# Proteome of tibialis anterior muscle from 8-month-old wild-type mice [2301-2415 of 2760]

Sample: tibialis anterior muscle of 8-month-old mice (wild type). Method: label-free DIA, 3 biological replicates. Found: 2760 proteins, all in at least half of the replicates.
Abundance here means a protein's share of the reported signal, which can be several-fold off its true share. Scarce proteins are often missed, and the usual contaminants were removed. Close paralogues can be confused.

{"rank": 2301, "gene": "Ppip5k1", "accession": "A2ARP1", "protein_name": "Inositol hexakisphosphate and diphosphoinositol-pentakisphosphate kinase 1", "share (ppm)": 5.8, "seen_in": "3/3"}
{"rank": 2302, "gene": "Rabggtb", "accession": "P53612", "protein_name": "Geranylgeranyl transferase type-2 subunit beta", "share (ppm)": 5.8, "seen_in": "3/3"}
{"rank": 2303, "gene": "Ca4", "accession": "Q64444", "protein_name": "Carbonic anhydrase 4", "share (ppm)": 5.7, "seen_in": "3/3"}
{"rank": 2304, "gene": "Hsd17b12", "accession": "O70503", "protein_name": "Very-long-chain 3-oxoacyl-CoA reductase", "share (ppm)": 5.7, "seen_in": "2/3"}
{"rank": 2305, "gene": "Mybbp1a", "accession": "Q7TPV4", "protein_name": "Myb-binding protein 1A", "share (ppm)": 5.7, "seen_in": "3/3"}
{"rank": 2306, "gene": "Mrpl45", "accession": "Q9D0Q7", "protein_name": "Large ribosomal subunit protein mL45", "share (ppm)": 5.7, "seen_in": "3/3"}
{"rank": 2307, "gene": "Nes", "accession": "Q6P5H2", "protein_name": "Nestin", "share (ppm)": 5.7, "seen_in": "2/3"}
{"rank": 2308, "gene": "Myl2", "accession": "P51667", "protein_name": "Myosin regulatory light chain 2, ventricular/cardiac muscle isoform", "share (ppm)": 5.7, "seen_in": "2/3"}
{"rank": 2309, "gene": "Cdh5", "accession": "P55284", "protein_name": "Cadherin-5", "share (ppm)": 5.6, "seen_in": "3/3"}
{"rank": 2310, "gene": "C2cd2", "accession": "E9Q3C1", "protein_name": "C2 domain-containing protein 2", "share (ppm)": 5.6, "seen_in": "3/3"}
{"rank": 2311, "gene": "Chmp2b", "accession": "Q8BJF9", "protein_name": "Charged multivesicular body protein 2b", "share (ppm)": 5.6, "seen_in": "3/3"}
{"rank": 2312, "gene": "Sec23ip", "accession": "Q6NZC7", "protein_name": "SEC23-interacting protein", "share (ppm)": 5.6, "seen_in": "3/3"}
{"rank": 2313, "gene": "Mcat", "accession": "Q8R3F5", "protein_name": "Malonyl-CoA-acyl carrier protein transacylase, mitochondrial", "share (ppm)": 5.6, "seen_in": "3/3"}
{"rank": 2314, "gene": "Spg7", "accession": "Q3ULF4", "protein_name": "Mitochondrial inner membrane m-AAA protease component paraplegin", "share (ppm)": 5.6, "seen_in": "3/3"}
{"rank": 2315, "gene": "Usp13", "accession": "Q5BKP2", "protein_name": "Ubiquitin carboxyl-terminal hydrolase 13", "share (ppm)": 5.6, "seen_in": "3/3"}
{"rank": 2316, "gene": "Ccs", "accession": "Q9WU84", "protein_name": "Copper chaperone for superoxide dismutase", "share (ppm)": 5.6, "seen_in": "2/3"}
{"rank": 2317, "gene": "Pggt1b", "accession": "Q8BUY9", "protein_name": "Geranylgeranyl transferase type-1 subunit beta", "share (ppm)": 5.6, "seen_in": "2/3"}
{"rank": 2318, "gene": "Ecm1", "accession": "Q61508", "protein_name": "Extracellular matrix protein 1", "share (ppm)": 5.6, "seen_in": "3/3"}
{"rank": 2319, "gene": "Stx8", "accession": "O88983", "protein_name": "Syntaxin-8", "share (ppm)": 5.5, "seen_in": "3/3"}
{"rank": 2320, "gene": "Chac2", "accession": "Q9CQG1", "protein_name": "Putative glutathione-specific gamma-glutamylcyclotransferase 2", "share (ppm)": 5.5, "seen_in": "3/3"}
{"rank": 2321, "gene": "Nop58", "accession": "Q6DFW4", "protein_name": "Nucleolar protein 58", "share (ppm)": 5.5, "seen_in": "3/3"}
{"rank": 2322, "gene": "Plbd2", "accession": "Q3TCN2", "protein_name": "Putative phospholipase B-like 2", "share (ppm)": 5.5, "seen_in": "3/3"}
{"rank": 2323, "gene": "Pef1", "accession": "Q8BFY6", "protein_name": "Peflin", "share (ppm)": 5.5, "seen_in": "3/3"}
{"rank": 2324, "gene": "Shmt1", "accession": "P50431", "protein_name": "Serine hydroxymethyltransferase, cytosolic", "share (ppm)": 5.5, "seen_in": "3/3"}
{"rank": 2325, "gene": "Tpsb2", "accession": "P21845", "protein_name": "Tryptase beta-2", "share (ppm)": 5.5, "seen_in": "3/3"}
{"rank": 2326, "gene": "Aldh16a1", "accession": "Q571I9", "protein_name": "Aldehyde dehydrogenase family 16 member A1", "share (ppm)": 5.5, "seen_in": "3/3"}
{"rank": 2327, "gene": "Abhd14b", "accession": "Q8VCR7", "protein_name": "Putative protein-lysine deacylase ABHD14B", "share (ppm)": 5.5, "seen_in": "3/3"}
{"rank": 2328, "gene": "Klc1", "accession": "O88447", "protein_name": "Kinesin light chain 1", "share (ppm)": 5.5, "seen_in": "3/3"}
{"rank": 2329, "gene": "Ppic", "accession": "P30412", "protein_name": "Peptidyl-prolyl cis-trans isomerase C", "share (ppm)": 5.5, "seen_in": "3/3"}
{"rank": 2330, "gene": "Ppil1", "accession": "Q9D0W5", "protein_name": "Peptidyl-prolyl cis-trans isomerase-like 1", "share (ppm)": 5.5, "seen_in": "3/3"}
{"rank": 2331, "gene": "Ubxn6", "accession": "Q99PL6", "protein_name": "UBX domain-containing protein 6", "share (ppm)": 5.5, "seen_in": "3/3"}
{"rank": 2332, "gene": "Nudt9", "accession": "Q8BVU5", "protein_name": "ADP-ribose pyrophosphatase, mitochondrial", "share (ppm)": 5.4, "seen_in": "3/3"}
{"rank": 2333, "gene": "Glg1", "accession": "Q61543", "protein_name": "Golgi apparatus protein 1", "share (ppm)": 5.4, "seen_in": "3/3"}
{"rank": 2334, "gene": "Bnip3", "accession": "O55003", "protein_name": "BCL2/adenovirus E1B 19 kDa protein-interacting protein 3", "share (ppm)": 5.4, "seen_in": "3/3"}
{"rank": 2335, "gene": "Ankrd28", "accession": "Q505D1", "protein_name": "Serine/threonine-protein phosphatase 6 regulatory ankyrin repeat subunit A", "share (ppm)": 5.4, "seen_in": "3/3"}
{"rank": 2336, "gene": "Trnt1", "accession": "Q8K1J6", "protein_name": "CCA tRNA nucleotidyltransferase 1, mitochondrial", "share (ppm)": 5.4, "seen_in": "3/3"}
{"rank": 2337, "gene": "Plbd1", "accession": "Q8VCI0", "protein_name": "Phospholipase B-like 1", "share (ppm)": 5.4, "seen_in": "3/3"}
{"rank": 2338, "gene": "Ppm1f", "accession": "Q8CGA0", "protein_name": "Protein phosphatase 1F", "share (ppm)": 5.4, "seen_in": "3/3"}
{"rank": 2339, "gene": "Tsnax", "accession": "Q9QZE7", "protein_name": "Translin-associated protein X", "share (ppm)": 5.4, "seen_in": "3/3"}
{"rank": 2340, "gene": "Mrpl1", "accession": "Q99N96", "protein_name": "Large ribosomal subunit protein uL1m", "share (ppm)": 5.4, "seen_in": "3/3"}
{"rank": 2341, "gene": "Cygb", "accession": "Q9CX80", "protein_name": "Cytoglobin", "share (ppm)": 5.3, "seen_in": "2/3"}
{"rank": 2342, "gene": "Aldh3a2", "accession": "P47740", "protein_name": "Aldehyde dehydrogenase family 3 member A2", "share (ppm)": 5.3, "seen_in": "3/3"}
{"rank": 2343, "gene": "Trappc1", "accession": "Q5NCF2", "protein_name": "Trafficking protein particle complex subunit 1", "share (ppm)": 5.3, "seen_in": "3/3"}
{"rank": 2344, "gene": "Fem1aa", "accession": "Q9Z2G1", "protein_name": "Protein fem-1 homolog A-A", "share (ppm)": 5.3, "seen_in": "3/3"}
{"rank": 2345, "gene": "Antkmt", "accession": "Q501J2", "protein_name": "Adenine nucleotide translocase lysine N-methyltransferase", "share (ppm)": 5.3, "seen_in": "3/3"}
{"rank": 2346, "gene": "Aga", "accession": "Q64191", "protein_name": "N(4)-(beta-N-acetylglucosaminyl)-L-asparaginase", "share (ppm)": 5.3, "seen_in": "3/3"}
{"rank": 2347, "gene": "Mmaa", "accession": "Q8C7H1", "protein_name": "Methylmalonic aciduria type A homolog, mitochondrial", "share (ppm)": 5.3, "seen_in": "3/3"}
{"rank": 2348, "gene": "Cd200", "accession": "O54901", "protein_name": "OX-2 membrane glycoprotein", "share (ppm)": 5.3, "seen_in": "3/3"}
{"rank": 2349, "gene": "Vps13c", "accession": "Q8BX70", "protein_name": "Intermembrane lipid transfer protein VPS13C", "share (ppm)": 5.3, "seen_in": "3/3"}
{"rank": 2350, "gene": "Lias", "accession": "Q99M04", "protein_name": "Lipoyl synthase, mitochondrial", "share (ppm)": 5.3, "seen_in": "3/3"}
{"rank": 2351, "gene": "Parva", "accession": "Q9EPC1", "protein_name": "Alpha-parvin", "share (ppm)": 5.3, "seen_in": "3/3"}
{"rank": 2352, "gene": "Ugdh", "accession": "O70475", "protein_name": "UDP-glucose 6-dehydrogenase", "share (ppm)": 5.3, "seen_in": "3/3"}
{"rank": 2353, "gene": "Uap1l1", "accession": "Q3TW96", "protein_name": "UDP-N-acetylhexosamine pyrophosphorylase-like protein 1", "share (ppm)": 5.3, "seen_in": "3/3"}
{"rank": 2354, "gene": "Snx27", "accession": "Q3UHD6", "protein_name": "Sorting nexin-27", "share (ppm)": 5.3, "seen_in": "3/3"}
{"rank": 2355, "gene": "Plekhf1", "accession": "Q3TB82", "protein_name": "Pleckstrin homology domain-containing family F member 1", "share (ppm)": 5.3, "seen_in": "2/3"}
{"rank": 2356, "gene": "Gspt2/Gspt1", "accession": "Q149F3", "protein_name": "Eukaryotic peptide chain release factor GTP-binding subunit ERF3B", "share (ppm)": 5.3, "seen_in": "3/3"}
{"rank": 2357, "gene": "Plpp3", "accession": "Q99JY8", "protein_name": "Phospholipid phosphatase 3", "share (ppm)": 5.3, "seen_in": "2/3"}
{"rank": 2358, "gene": "Safb", "accession": "D3YXK2", "protein_name": "Scaffold attachment factor B1", "share (ppm)": 5.3, "seen_in": "3/3"}
{"rank": 2359, "gene": "Chmp1a", "accession": "Q921W0", "protein_name": "Charged multivesicular body protein 1a", "share (ppm)": 5.3, "seen_in": "3/3"}
{"rank": 2360, "gene": "Ccar2", "accession": "Q8VDP4", "protein_name": "Cell cycle and apoptosis regulator protein 2", "share (ppm)": 5.2, "seen_in": "3/3"}
{"rank": 2361, "gene": "Parl", "accession": "Q5XJY4", "protein_name": "Presenilin-associated rhomboid-like protein, mitochondrial", "share (ppm)": 5.2, "seen_in": "3/3"}
{"rank": 2362, "gene": "Eps15l1", "accession": "Q60902", "protein_name": "Epidermal growth factor receptor substrate 15-like 1", "share (ppm)": 5.2, "seen_in": "3/3"}
{"rank": 2363, "gene": "Efl1", "accession": "Q8C0D5", "protein_name": "Elongation factor-like GTPase 1", "share (ppm)": 5.2, "seen_in": "3/3"}
{"rank": 2364, "gene": "Ndufaf6", "accession": "A2AIL4", "protein_name": "NADH dehydrogenase (ubiquinone) complex I, assembly factor 6", "share (ppm)": 5.2, "seen_in": "3/3"}
{"rank": 2365, "gene": "Eif2s3y", "accession": "Q9Z0N2", "protein_name": "Eukaryotic translation initiation factor 2 subunit 3, Y-linked", "share (ppm)": 5.2, "seen_in": "2/3"}
{"rank": 2366, "gene": "Erc1", "accession": "Q99MI1", "protein_name": "ELKS/Rab6-interacting/CAST family member 1", "share (ppm)": 5.2, "seen_in": "3/3"}
{"rank": 2367, "gene": "Abcg2", "accession": "Q7TMS5", "protein_name": "Broad substrate specificity ATP-binding cassette transporter ABCG2", "share (ppm)": 5.2, "seen_in": "3/3"}
{"rank": 2368, "gene": "Tbca", "accession": "P48428", "protein_name": "Tubulin-specific chaperone A", "share (ppm)": 5.2, "seen_in": "3/3"}
{"rank": 2369, "gene": "Serpind1", "accession": "P49182", "protein_name": "Heparin cofactor 2", "share (ppm)": 5.2, "seen_in": "3/3"}
{"rank": 2370, "gene": "Igkv1-133", "accession": "A0A0B4J1H7", "protein_name": "Immunoglobulin kappa variable 1-135", "share (ppm)": 5.2, "seen_in": "2/3"}
{"rank": 2371, "gene": "Lsmem2", "accession": "A0A571BE98", "protein_name": "Leucine-rich single-pass membrane protein 2", "share (ppm)": 5.2, "seen_in": "3/3"}
{"rank": 2372, "gene": "Sh3bgrl3", "accession": "Q91VW3", "protein_name": "SH3 domain-binding glutamic acid-rich-like protein 3", "share (ppm)": 5.1, "seen_in": "3/3"}
{"rank": 2373, "gene": "Alg2", "accession": "Q9DBE8", "protein_name": "Alpha-1,3/1,6-mannosyltransferase ALG2", "share (ppm)": 5.1, "seen_in": "3/3"}
{"rank": 2374, "gene": "Ppp6r2", "accession": "Q8R3Q2", "protein_name": "Serine/threonine-protein phosphatase 6 regulatory subunit 2", "share (ppm)": 5.1, "seen_in": "3/3"}
{"rank": 2375, "gene": "Celf2", "accession": "Q9Z0H4", "protein_name": "CUGBP Elav-like family member 2", "share (ppm)": 5.1, "seen_in": "3/3"}
{"rank": 2376, "gene": "Ptpmt1", "accession": "Q66GT5", "protein_name": "Phosphatidylglycerophosphatase and protein-tyrosine phosphatase 1", "share (ppm)": 5.1, "seen_in": "3/3"}
{"rank": 2377, "gene": "Eef1akmt1", "accession": "Q9CY45", "protein_name": "EEF1A lysine methyltransferase 1", "share (ppm)": 5.1, "seen_in": "3/3"}
{"rank": 2378, "gene": "Flot2", "accession": "Q60634", "protein_name": "Flotillin-2", "share (ppm)": 5.1, "seen_in": "3/3"}
{"rank": 2379, "gene": "Prpf8", "accession": "Q99PV0", "protein_name": "Pre-mRNA-processing-splicing factor 8", "share (ppm)": 5.1, "seen_in": "3/3"}
{"rank": 2380, "gene": "Sec63", "accession": "Q8VHE0", "protein_name": "Translocation protein SEC63 homolog", "share (ppm)": 5, "seen_in": "3/3"}
{"rank": 2381, "gene": "Pcmtd1", "accession": "P59913", "protein_name": "Protein-L-isoaspartate O-methyltransferase domain-containing protein 1", "share (ppm)": 5, "seen_in": "3/3"}
{"rank": 2382, "gene": "Lnpep", "accession": "Q8C129", "protein_name": "Leucyl-cystinyl aminopeptidase", "share (ppm)": 5, "seen_in": "3/3"}
{"rank": 2383, "gene": "Mrrf", "accession": "Q9D6S7", "protein_name": "Ribosome-recycling factor, mitochondrial", "share (ppm)": 5, "seen_in": "3/3"}
{"rank": 2384, "gene": "Phlda3", "accession": "Q9WV95", "protein_name": "Pleckstrin homology-like domain family A member 3", "share (ppm)": 5, "seen_in": "3/3"}
{"rank": 2385, "gene": "Smyd5", "accession": "Q3TYX3", "protein_name": "Protein-lysine N-trimethyltransferase SMYD5", "share (ppm)": 5, "seen_in": "3/3"}
{"rank": 2386, "gene": "Fubp1", "accession": "Q91WJ8", "protein_name": "Far upstream element-binding protein 1", "share (ppm)": 5, "seen_in": "3/3"}
{"rank": 2387, "gene": "Dpp9", "accession": "Q8BVG4", "protein_name": "Dipeptidyl peptidase 9", "share (ppm)": 5, "seen_in": "3/3"}
{"rank": 2388, "gene": "Emc8", "accession": "O70378", "protein_name": "ER membrane protein complex subunit 8", "share (ppm)": 5, "seen_in": "3/3"}
{"rank": 2389, "gene": "Thbs1", "accession": "P35441", "protein_name": "Thrombospondin-1", "share (ppm)": 4.9, "seen_in": "2/3"}
{"rank": 2390, "gene": "Hnrnph3", "accession": "D3Z3N4", "protein_name": "Heterogeneous nuclear ribonucleoprotein H3", "share (ppm)": 4.9, "seen_in": "3/3"}
{"rank": 2391, "gene": "Hnrnpul1", "accession": "Q8VDM6", "protein_name": "Heterogeneous nuclear ribonucleoprotein U-like protein 1", "share (ppm)": 4.9, "seen_in": "3/3"}
{"rank": 2392, "gene": "Echdc3", "accession": "Q9D7J9", "protein_name": "Enoyl-CoA hydratase domain-containing protein 3, mitochondrial", "share (ppm)": 4.9, "seen_in": "3/3"}
{"rank": 2393, "gene": "Sod3", "accession": "O09164", "protein_name": "Extracellular superoxide dismutase [Cu-Zn]", "share (ppm)": 4.9, "seen_in": "3/3"}
{"rank": 2394, "gene": "Ceacam1", "accession": "P31809", "protein_name": "Cell adhesion molecule CEACAM1", "share (ppm)": 4.9, "seen_in": "3/3"}
{"rank": 2395, "gene": "Tomm40l", "accession": "Q9CZR3", "protein_name": "Mitochondrial import receptor subunit TOM40B", "share (ppm)": 4.9, "seen_in": "3/3"}
{"rank": 2396, "gene": "Ndrg1", "accession": "Q62433", "protein_name": "Protein NDRG1", "share (ppm)": 4.9, "seen_in": "3/3"}
{"rank": 2397, "gene": "Txnip", "accession": "Q8BG60", "protein_name": "Thioredoxin-interacting protein", "share (ppm)": 4.9, "seen_in": "3/3"}
{"rank": 2398, "gene": "Hk1", "accession": "P17710", "protein_name": "Hexokinase-1", "share (ppm)": 4.8, "seen_in": "3/3"}
{"rank": 2399, "gene": "Dkc1", "accession": "Q9ESX5", "protein_name": "H/ACA ribonucleoprotein complex subunit DKC1", "share (ppm)": 4.8, "seen_in": "3/3"}
{"rank": 2400, "gene": "Fmo2", "accession": "Q8K2I3", "protein_name": "Dimethylaniline monooxygenase [N-oxide-forming] 2", "share (ppm)": 4.8, "seen_in": "3/3"}
{"rank": 2401, "gene": "Selenoo", "accession": "Q9DBC0", "protein_name": "Protein adenylyltransferase SelO, mitochondrial", "share (ppm)": 4.8, "seen_in": "3/3"}
{"rank": 2402, "gene": "Usp2", "accession": "O88623", "protein_name": "Ubiquitin carboxyl-terminal hydrolase 2", "share (ppm)": 4.8, "seen_in": "3/3"}
{"rank": 2403, "gene": "Tceal5", "accession": "Q8CCT4", "protein_name": "Transcription elongation factor A protein-like 5", "share (ppm)": 4.8, "seen_in": "3/3"}
{"rank": 2404, "gene": "Timm29", "accession": "Q8BGX2", "protein_name": "Mitochondrial import inner membrane translocase subunit Tim29", "share (ppm)": 4.8, "seen_in": "3/3"}
{"rank": 2405, "gene": "Mpv17", "accession": "P19258", "protein_name": "Mitochondrial inner membrane protein Mpv17", "share (ppm)": 4.8, "seen_in": "3/3"}
{"rank": 2406, "gene": "Tra2b", "accession": "P62996", "protein_name": "Transformer-2 protein homolog beta", "share (ppm)": 4.8, "seen_in": "3/3"}
{"rank": 2407, "gene": "Arl2", "accession": "Q9D0J4", "protein_name": "ADP-ribosylation factor-like protein 2", "share (ppm)": 4.8, "seen_in": "2/3"}
{"rank": 2408, "gene": "Lamtor1", "accession": "Q9CQ22", "protein_name": "Ragulator complex protein LAMTOR1", "share (ppm)": 4.8, "seen_in": "3/3"}
{"rank": 2409, "gene": "Gcat", "accession": "O88986", "protein_name": "2-amino-3-ketobutyrate coenzyme A ligase, mitochondrial", "share (ppm)": 4.8, "seen_in": "3/3"}
{"rank": 2410, "gene": "Serping1", "accession": "P97290", "protein_name": "Plasma protease C1 inhibitor", "share (ppm)": 4.7, "seen_in": "3/3"}
{"rank": 2411, "gene": "Rbm8a", "accession": "Q9CWZ3", "protein_name": "RNA-binding protein 8A", "share (ppm)": 4.7, "seen_in": "3/3"}
{"rank": 2412, "gene": "Rbm14", "accession": "Q8C2Q3", "protein_name": "RNA-binding protein 14", "share (ppm)": 4.7, "seen_in": "3/3"}
{"rank": 2413, "gene": "Inpp1", "accession": "P49442", "protein_name": "Inositol polyphosphate 1-phosphatase", "share (ppm)": 4.7, "seen_in": "3/3"}
{"rank": 2414, "gene": "Wnk1", "accession": "P83741", "protein_name": "Serine/threonine-protein kinase WNK1", "share (ppm)": 4.7, "seen_in": "3/3"}
{"rank": 2415, "gene": "Ccdc127", "accession": "Q3TC33", "protein_name": "Coiled-coil domain-containing protein 127", "share (ppm)": 4.7, "seen_in": "3/3"}